**Homo sapiens DNAJA4 (DnaJ homolog subfamily A member 4)**

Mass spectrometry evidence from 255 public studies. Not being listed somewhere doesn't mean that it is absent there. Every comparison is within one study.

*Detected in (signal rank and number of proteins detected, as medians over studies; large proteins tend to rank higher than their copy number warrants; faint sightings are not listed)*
exocrine pancreas parenchyma	no. 280 of 5900 (1 study)
mammary xenograft tumor (Homo sapiens with Mus musculus)	no. 530 of 8100 (1 study)
nasal epithelium ALI culture	no. 580 of 4300 (1 study)
MEL202 R625G-DEG cells	no. 810 of 7900 (1 study)
nasal epithelium ALI culture (Homo sapiens with Severe acute respiratory syndrome coronavirus 2)	no. 610 of 4300 (1 study)
sperm	no. 500 of 2600 (9 studies, middle half 410 to 720)
bone marrow reticulocytes	no. 500 of 1700 (1 study)
pancreatic stroma	no. 960 of 5300 (1 study)
blood	no. 790 of 3400 (1 study)
red blood cells	no. 410 of 800 (2 studies, 380 to 430)
hippocampal graft (Homo sapiens with Mus musculus)	no. 1300 of 7600 (1 study)
reticulocytes	no. 510 of 1200 (1 study)
white matter	no. 970 of 4100 (2 studies, 960 to 980)
lymphoma cell lines	no. 1600 of 9100 (1 study)
iPSC-derived neurons	no. 1300 of 6300 (2 studies, 490 to 2200)
air-liquid interface bronchial epithelial cultures (Homo sapiens with Rhinovirus C)	no. 740 of 1900 (1 study)
oocytes	no. 760 of 1900 (1 study)
left ventricle	no. 1300 of 5000 (5 studies, 1100 to 2000)
type 1 skeletal muscle fibers	no. 800 of 1900 (1 study)
vertebra bone marrow	no. 1400 of 5400 (1 study)
imBMEP-A cells	no. 1100 of 3500 (1 study)
MNT-1 cells	no. 1100 of 3600 (1 study)
seminal plasma	no. 540 of 780 (1 study)
left atrium	no. 1400 of 5300 (1 study)
soleus muscle	no. 1300 of 4700 (2 studies, 920 to 1700)
prefrontal cortex	no. 1800 of 8500 (1 study)
germinal vesicle oocytes	no. 1600 of 6000 (1 study)
small airway	no. 1100 of 2600 (1 study)
bronchoalveolar lavage fluid	no. 890 of 1800 (1 study)
right atrium	no. 1500 of 5200 (2 studies, 1500 to 1600)
HFF-1 cells	no. 1700 of 6500 (2 studies, 1300 to 2100)
semen	no. 900 of 1800 (1 study)
frontal cortex	no. 1500 of 5100 (2 studies, 1500 to 1600)
interventricular septum	no. 1600 of 5400 (1 study)
skull bone marrow	no. 1500 of 4300 (1 study)
colorectal tumor	no. 2100 of 8000 (2 studies, 200 to 3900)
type 2 skeletal muscle fibers	no. 1000 of 1900 (1 study)
2-cell embryo	no. 1800 of 6100 (1 study)
EGI-1 cells	no. 1800 of 5800 (1 study)
skeletal muscle	no. 1200 of 2400 (13 studies, middle half 990 to 1300)
pelvis bone marrow	no. 1800 of 5500 (1 study)
urothelial cells (Homo sapiens with BK polyomavirus)	no. 2100 of 7500 (1 study)
tear fluid	no. 1400 of 3200 (2 studies, 1300 to 1500)
honeycomb cyst airway	no. 1500 of 3500 (1 study)
urothelial cells	no. 2200 of 7500 (1 study)
cardiac organoids	no. 1400 of 3400 (1 study)
heart left ventricle	no. 1800 of 5500 (3 studies, 650 to 2300)
patient-derived tumoroids	no. 2100 of 6600 (1 study)
skeletal muscle fibers	no. 1100 of 2000 (3 studies, 1100 to 1500)
cerebral organoids	no. 2200 of 7200 (2 studies, 2100 to 2200)
iPSC-derived cardiac cells	no. 2100 of 6800 (1 study)
hematopoietic stem cells	no. 1500 of 3500 (1 study)
MCF7 and T47D cells	no. 2200 of 7400 (1 study)
pelvis	no. 1900 of 5400 (1 study)
right atrial appendage	no. 1700 of 3900 (1 study)
PANC-1 cells	no. 2300 of 7200 (2 studies, 2100 to 2500)
brainstem	no. 1700 of 4000 (1 study)
skull	no. 1800 of 4200 (2 studies, 1200 to 2400)
JeKo-1 cells	no. 2100 of 5500 (1 study)
cerebral cortex	no. 2100 of 5500 (4 studies, 1800 to 2300)
MelJuSo cells	no. 2300 of 6700 (1 study)
muscle-tendon tissue	no. 1500 of 3000 (1 study)
HMC3 cells	no. 2500 of 8200 (1 study)
KM12L4a cells	no. 2100 of 5600 (1 study)
testis	no. 2100 of 5700 (1 study)
CA1 region of hippocampus	no. 2100 of 5300 (1 study)
nasal mucosa	no. 1800 of 4000 (1 study)
hippocampus	no. 2000 of 4700 (2 studies, 1900 to 2000)
myocardium	no. 1600 of 2800 (1 study)
dorsolateral prefrontal cortex	no. 1600 of 2800 (1 study)
melanoma	no. 2500 of 7300 (1 study)
VCaP cells	no. 2400 of 6300 (2 studies, 1700 to 3000)
thrombus	no. 1400 of 2300 (1 study)
myotubes	no. 2100 of 4800 (1 study)
substantia nigra	no. 2200 of 5000 (2 studies, 1600 to 2900)
temporal cortex	no. 2300 of 5300 (1 study)
heart	no. 2100 of 4300 (2 studies, 1600 to 2600)
vertebra	no. 2400 of 5700 (1 study)
RKO cells	no. 2700 of 7100 (4 studies, 1400 to 4500)
premotor cortex	no. 2000 of 3700 (1 study)
cerebellum	no. 2000 of 3700 (2 studies, 1700 to 2300)
HCC1937 cells	no. 2100 of 4100 (1 study)
Jurkat cells	no. 2700 of 6900 (4 studies, 1400 to 3700)
SW620 cells	no. 3000 of 7900 (1 study)
dentate gyrus	no. 2400 of 4900 (1 study)
cervical squamous cell carcinoma cells	no. 2700 of 6300 (1 study)
skin	no. 2000 of 3400 (1 study)
occipital cortex	no. 2200 of 3800 (1 study)
lung tumor	no. 2900 of 6800 (2 studies, 1600 to 4200)
left ventricle myocardium	no. 1800 of 2700 (1 study)
MDA-MB-231 cells	no. 2700 of 6000 (4 studies, 1700 to 6200)
SW480 cells	no. 3200 of 7900 (5 studies, 2300 to 4300)
entorhinal cortex	no. 2500 of 4800 (1 study)
blastocyst	no. 2800 of 5800 (1 study)
olfactory bulb	no. 2100 of 3300 (1 study)
bronchial epithelial cells	no. 2500 of 4600 (2 studies, 2000 to 3000)
Merkel cell carcinoma xenograft tumor (Homo sapiens with Mus musculus)	no. 3900 of 11000 (1 study)
THP-1 macrophages (Homo sapiens with Vaccinia virus)	no. 3200 of 7200 (1 study)
perirhinal cortex	no. 2600 of 4900 (1 study)
brain	no. 2400 of 3800 (1 study)
SNU-C5 cells (Homo sapiens with Escherichia coli)	no. 3600 of 9100 (1 study)
MEG-01 cells	no. 3300 of 7300 (2 studies, 1900 to 4700)
Mono-Mac-6 cells	no. 3000 of 6000 (1 study)
HCT116 cells	no. 3100 of 6700 (19 studies, middle half 2500 to 3600)
MDA-MB-231-LM2 cells	no. 2900 of 5600 (1 study)
bronchial epithelial cells (Homo sapiens with Severe acute respiratory syndrome-related coronavirus)	no. 2900 of 5400 (1 study)
bronchial epithelial cells (Homo sapiens with Severe acute respiratory syndrome coronavirus 2)	no. 2800 of 5400 (1 study)
SNU-C5 cells	no. 3500 of 8000 (1 study)
A375 cells	no. 3500 of 8100 (3 studies, 3400 to 5400)
T47D cells	no. 3100 of 6200 (2 studies, 3000 to 3100)
olfactory mucosa	no. 2300 of 3300 (1 study)
stratum corneum	no. 2300 of 3500 (1 study)
22Rv1 cells	no. 3100 of 6300 (2 studies)
MM6 cells	no. 3100 of 5900 (1 study)
SK-MEL-28 cells	no. 4100 of 11000 (1 study)
MCF7 cells	no. 3300 of 6900 (11 studies, middle half 2500 to 3700)
MM1 cells	no. 3200 of 6400 (2 studies, 2400 to 4000)
iPSC-derived cardiomyocytes	no. 3300 of 6500 (1 study)
GP2d cells	no. 3200 of 6200 (1 study)
temporal lobe	no. 2500 of 3800 (1 study)
T cells	no. 2500 of 3700 (1 study)
THP-1 macrophages	no. 3100 of 5500 (4 studies, 2600 to 3500)
MDA-MB-468 cells	no. 3100 of 5600 (1 study)
THP-1 cells	no. 3200 of 5900 (7 studies, 1600 to 3700)
PNT1A cells	no. 3000 of 5300 (1 study)
TT cells	no. 3800 of 8100 (1 study)
bile duct	no. 2900 of 4600 (1 study)
LS1034 cells	no. 3800 of 7900 (1 study)
hepatic stellate cells	no. 3500 of 6400 (1 study)
HaCaT cells	no. 4000 of 8400 (3 studies, 2800 to 6000)
colon cancer cells	no. 3500 of 6100 (1 study)
SUM159PT cells	no. 3300 of 5600 (1 study)
SK-BR-3 cells	no. 3300 of 5600 (1 study)
colon	no. 3400 of 5600 (2 studies, 2600 to 4100)
U2OS cells	no. 3700 of 6700 (6 studies, 2100 to 4400)
BT-474 cells	no. 3500 of 6100 (3 studies, 1700 to 4900)
placenta barrier model	no. 3800 of 7000 (1 study)
HEL92.1.7 cells	no. 3500 of 5800 (1 study)
OV81.2 cells	no. 3900 of 7200 (1 study)
NCI-H292 cells	no. 3600 of 6000 (1 study)
colorectal cancer organoids	no. 3700 of 6300 (2 studies)
naive T cells	no. 3400 of 5400 (1 study)
renal proximal tubular epithelial cells	no. 4100 of 7500 (1 study)
pancreatic cancer cells	no. 3700 of 6300 (1 study)
OCI-AML5 cells	no. 3600 of 5900 (1 study)
prostate cancer organoids	no. 4000 of 7100 (1 study)
neutrophils	no. 3400 of 5000 (1 study)
COR-L24 cells	no. 4400 of 8500 (1 study)
T-REx-293 cells	no. 4600 of 8900 (1 study)
THP-1 cells (Homo sapiens with Semliki Forest virus)	no. 3400 of 4900 (1 study)
OCI-AML3 cells	no. 3800 of 6000 (1 study)
renal proximal tubular epithelial cells (Homo sapiens with BK polyomavirus)	no. 4300 of 7500 (1 study)
HT-29 cells	no. 4500 of 8300 (4 studies, 3500 to 5900)
SCaBER cells	no. 3700 of 5400 (1 study)
UT-7 cells	no. 3800 of 5900 (1 study)
colon goblet cells	no. 4100 of 6800 (1 study)
trophectoderm-like cells	no. 4700 of 8600 (1 study)
intestinal epithelial cell monolayers	no. 3800 of 5500 (1 study)
HaCaT cells (Homo sapiens with Human alphaherpesvirus 1)	no. 3900 of 5800 (1 study)
KM12C cells	no. 4200 of 6800 (1 study)
MIA PaCa-2 cells	no. 4400 of 7300 (2 studies, 3100 to 5700)
lung	no. 4800 of 8800 (3 studies, 3100 to 6000)
Huh7 cells	no. 4600 of 7700 (4 studies, 3900 to 5300)
JJN-3 cells	no. 4800 of 8400 (1 study)
kidney tubulointerstitium	no. 4300 of 6800 (1 study)
peripheral blood mononuclear cells	no. 4200 of 6300 (1 study)
medulloblastoma	no. 4800 of 8200 (1 study)
AML cells	no. 4100 of 6000 (1 study)
cultured cancer cells	no. 4900 of 8300 (1 study)
medulloblastoma tumor	no. 4800 of 8300 (1 study)
U937 cells	no. 4600 of 7300 (1 study)
skin organoid epidermis	no. 4600 of 7100 (1 study)
OCI-AML2 cells	no. 4200 of 6100 (1 study)
Calu-3 cells (Homo sapiens with Severe acute respiratory syndrome coronavirus 2)	no. 4700 of 7500 (2 studies, 4700 to 4800)
1321N1 cells	no. 5800 of 11000 (1 study)
SU.86.86 cells	no. 5100 of 7900 (1 study)
colon organoids	no. 5000 of 7500 (1 study)
HFFF-TERT fibroblasts (Homo sapiens with Human betaherpesvirus 5)	no. 5200 of 7800 (1 study)
LS180 cells	no. 6700 of 11000 (1 study)
head and neck squamous cell carcinoma tumor	no. 6200 of 9200 (1 study)

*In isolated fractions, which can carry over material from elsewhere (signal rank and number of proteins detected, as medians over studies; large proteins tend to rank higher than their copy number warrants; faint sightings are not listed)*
naive pluripotent stem cells, chromatin	no. 540 of 5600 (1 study)
metastatic melanoma tissue, extracellular vesicles	no. 710 of 6000 (1 study)
spinal cord, synaptoneurosomes	no. 1000 of 5500 (1 study)
hippocampus, RIPA buffer extract	no. 1000 of 4200 (1 study)

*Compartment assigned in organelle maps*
cytosol (UniProt gives membrane)	U2OS cells, NCI-H727 cells

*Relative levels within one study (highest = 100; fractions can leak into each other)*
large intestine cancer cell lines 100, autonomic ganglia cancer cell lines 88, stomach cancer cell lines 85, pancreas cancer cell lines 61, down to endometrium cancer cell lines 11
HCC1937 cells 100, MCF7 cells 85, LCC2 cells 77, HCC70 cells 72, down to BT-549 cells 32
HCC1419 cells 100, HCC38 cells 75, T47D cells 53, SUM149PT cells 53, down to CAL-51 cells 21
HCC1937 cells 100, MDA-MB-453 cells 98, HCC2157 cells 37, HCC1599 cells 36, down to SUM185PE cells 23
RKO cells 100, HT-29 cells 51, induced pluripotent stem cells 30
Mono-Mac-6 cells 100, MM6 cells 95, THP-1 cells 91, ME-1 cells 70, down to SET-2 cells 22
COG-LL-356h cells 100, CCRF-SB cells 76, PF-382 cells 45, CCRF-CEM cells 34, down to HAL-01 cells 2
TT cells 100, COR-L24 cells 74, SU.86.86 cells 38, KYSE-270 cells 15
HCT116 cells 100, U2OS cells 39, RPE1 cells 5, HEK293T cells 5

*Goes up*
22Rv1 prostate cancer cells vs benign RWPE-1 cells, both in MEM [human 22Rv1 prostate cancer cells vs human RWPE-1 benign prostate epithelial cells]: quantified only in 22Rv1 (n=3)
term vs second trimester gestation [extracellular vesicles isolated from human amniotic fluid]: 2.1-fold (n=6)
EBV infection (2 days) vs uninfected [primary B cells isolated from human peripheral blood and cultured]: 2.1-fold (n=3)
EBV infection (4 days) vs uninfected [primary B cells isolated from human peripheral blood and cultured]: 1.5-fold (n=3)
bone marrow (immature) reticulocytes vs circulating reticulocytes [human bone marrow reticulocytes vs human circulating reticulocytes isolated from peripheral blood]: 2.4-fold (n=4)
alpha variant SARS-CoV-2 (7 days) vs not infected [human Calu-3 lung adenocarcinoma cells]: 1.3-fold (n=3)
covalent PIN1 inhibitor CL41 vs DMSO [cultured human cells]: 1.7-fold (n=2)
covalent PIN1 inhibitor CL71 vs DMSO [cultured human cells]: 1.7-fold (n=2)
CB039 (24 h) vs DMSO [human HCT-116 colon cancer cells]: 2.2-fold (n=4)
CB093 (24 h) vs DMSO [human HCT-116 colon cancer cells]: 1.8-fold (n=4)
indisulam (24 h) vs DMSO [human HCT116 cells]: 1.8-fold (n=6)
CSC-enriched spheroids in serum-free 3D culture vs adherent parental cells in serum-containing medium [human HCT116 colorectal cancer cells]: 2.3-fold (n=3)
day 11 vs day 7 of culture [human hematopoietic stem cells cultured ex vivo]: 2.3-fold (n=4)
elesclomol with CuCl2 vs vehicle (DMSO) [human HT-1080 fibrosarcoma cells]: 2.3-fold (n=3)
day 7 of neuronal differentiation vs undifferentiated iPSCs [human KOLF2.1J iPSCs differentiated into neurons in culture]: 1.9-fold (n=5)
day 10 of neuronal differentiation vs undifferentiated iPSCs [human KOLF2.1J iPSCs differentiated into neurons in culture]: 2-fold (n=5)
day 14 of neuronal differentiation vs undifferentiated iPSCs [human KOLF2.1J iPSCs differentiated into neurons in culture]: 2-fold (n=5)
day 21 of neuronal differentiation vs undifferentiated iPSCs [human KOLF2.1J iPSCs differentiated into neurons in culture]: 1.7-fold (n=5)
day 28 of neuronal differentiation vs undifferentiated iPSCs [human KOLF2.1J iPSCs differentiated into neurons in culture]: 1.6-fold (n=5)
day 1 vs day 0 of doxycycline-induced NGN3 differentiation [human NGN3-inducible iPSC-derived neurons (NGN3m line) differentiated in culture]: 1.7-fold (n=3)
day 3 vs day 0 of doxycycline-induced NGN3 differentiation [human NGN3-inducible iPSC-derived neurons (NGN3m line) differentiated in culture]: 1.9-fold (n=3)
HFrEF with right ventricular dysfunction vs non-failing donor hearts [left ventricular myocardium of human hearts]: 1.9-fold (n=10)
FGF2 (24 h) vs control [human MCF-7 breast cancer cells]: quantified only in FGF2 24 h (n=3)
5 uM brequinar (7 days) vs DMSO [human PaTu-8902 pancreatic cancer cells]: 1.6-fold (n=3)
HFrEF without right ventricular dysfunction vs non-failing donor hearts [right ventricular myocardium of human hearts]: 2.4-fold (n=10)
HFrEF with right ventricular dysfunction vs non-failing donor hearts [right ventricular myocardium of human hearts]: 2.6-fold (n=10)
after vs before 4 weeks of resistance training [pooled Type II muscle fibres from vastus lateralis of young men in the resistance training group]: 1.8-fold (n=9)
EL133 vs DMSO [human U2OS cells]: 1.6-fold (n=4)
1 nM R1881 for 28 h vs DMSO [human VCaP prostate cancer cells after 2 days in hormone-deprived medium]: 1.5-fold (n=3)
reconditioning with whole blood vs decellularized [tissue-engineered human veins]: 3.3-fold (n=15)

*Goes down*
riboflavin-deficient vs 1 µM riboflavin medium, 144 h [human A375 melanoma cells]: 1.5-fold (n=5)
embryoid bodies vs iPSCs [embryoid bodies differentiated from human hi12 iPSCs vs human hi12 induced pluripotent stem cells]: 4.3-fold (n=3)
neoplastic parenchyma vs histologically healthy acinar parenchyma [microdissected parenchymal regions of pancreas from pancreatic ductal adenocarcinoma patients]: 4.8-fold (n=9)
STIL vs FOXJ1-negative epithelium [laser-microdissected epithelial cells from human fallopian tube lesions and high-grade serous carcinoma]: 2-fold (n=8)
p53 signature vs FOXJ1-negative epithelium [laser-microdissected epithelial cells from human fallopian tube lesions and high-grade serous carcinoma]: 2.5-fold (n=5)
invasive carcinoma vs FOXJ1-negative epithelium [laser-microdissected epithelial cells from human fallopian tube lesions and high-grade serous carcinoma]: 2.3-fold (n=6)
day 5 vs day 3 of doxycycline-induced NGN3 differentiation [human NGN3-inducible iPSC-derived neurons (NGN3m line) differentiated in culture]: 2.5-fold (n=3)
intrahepatic cholangiocarcinoma on cirrhotic liver vs on normal liver [fresh-frozen tumour tissue from patients with liver or bile duct cancers]: 2.8-fold (n=8)
tamoxifen-resistant (TAMR) cells with 4-hydroxytamoxifen vs parental cells in normal medium [human MCF7 breast cancer cells]: 1.6-fold (n=3)
100 nM crenolanib vs DMSO control [extracellular vesicles secreted by human MOLM-14 acute myeloid leukemia cells]: 1.7-fold (n=3)
10 nM crenolanib plus 50 nM HPI-1 vs DMSO control [extracellular vesicles secreted by human MOLM-14 acute myeloid leukemia cells]: 1.6-fold (n=3)
SW620 vs SW480 cells [human SW620 colorectal adenocarcinoma cells vs human SW480 colorectal adenocarcinoma cells]: 1.5-fold (n=3)
2% DMSO vs N2B27 medium without DMSO [human naive pluripotent stem cells differentiated in 2D culture toward trophectoderm]: 1.5-fold

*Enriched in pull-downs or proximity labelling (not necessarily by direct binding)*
3xFLAG-AMBRA1 pull-down vs 3xFLAG alone, both with pevonedistat [anti-FLAG pull-downs from human CHLA-06 atypical teratoid rhabdoid tumor cells]: 2.3-fold (n=5)
SH-SZT2 pull-down (starved) vs SH-GFP pull-down [anti-Strep pull-downs from human HEK293 Flp-In T-REx cells inducibly expressing SH-tagged bait]: 8-fold (n=6)

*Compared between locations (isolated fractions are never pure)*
density fraction 4 (endo-lysosomal-enriched EVs) vs fraction 1 (plasma membrane-enriched EVs) [extracellular vesicles isolated by density gradient from postmortem brain tissue of individuals with Alzheimer's disease]: 2.2-fold higher (n=8)
density fraction 8 vs fraction 1 [extracellular vesicles isolated by density gradient from postmortem brain tissue of individuals with Alzheimer's disease]: 3.5-fold higher (n=5)
nucleus vs cytosol, resting cells [Homo sapiens CD4+ T cells]: 2.6-fold lower (n=3)
membrane/organelle fraction vs cytosol, resting cells [Homo sapiens CD4+ T cells]: 1.6-fold lower (n=3)
isolated cerebral vessels vs bulk cortical tissue [cortical brain tissue of healthy adult humans]: 2.1-fold lower (n=4)
FOXJ1-positive vs FOXJ1-negative epithelium [laser-microdissected epithelial cells from human fallopian tube lesions and high-grade serous carcinoma]: 3.2-fold higher (n=25)
HCT116 vs HCT15 cells, both with BSA vehicle [Homo sapiens]: quantified only in HCT116 BSA (n=6)
HT-29 cells vs iPSCs [Homo sapiens]: 1.7-fold higher (n=3)
RKO cells vs iPSCs [Homo sapiens]: 3.3-fold higher (n=3)
type II vs type I fibers, before training [Homo sapiens skeletal muscle]: 1.6-fold lower (n=12)
fast-twitch vs slow-twitch fibers, before training [Homo sapiens skeletal muscle fibers]: 2-fold lower (n=5)